Title: Rhizobium favelukesii Citrate synthase (gltA)

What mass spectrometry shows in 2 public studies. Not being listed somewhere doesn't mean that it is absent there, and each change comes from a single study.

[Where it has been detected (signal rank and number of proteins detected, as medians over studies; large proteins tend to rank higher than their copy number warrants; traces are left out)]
- cultured cells — #55 of 3300 (1 study)

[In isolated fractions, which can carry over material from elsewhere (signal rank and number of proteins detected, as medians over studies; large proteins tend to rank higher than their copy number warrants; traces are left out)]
- cultured cells, cytosol — #25 of 1800 (1 study)
- cultured cells, culture medium — #140 of 1000 (1 study)
- cultured cells, membranes — #430 of 2800 (1 study)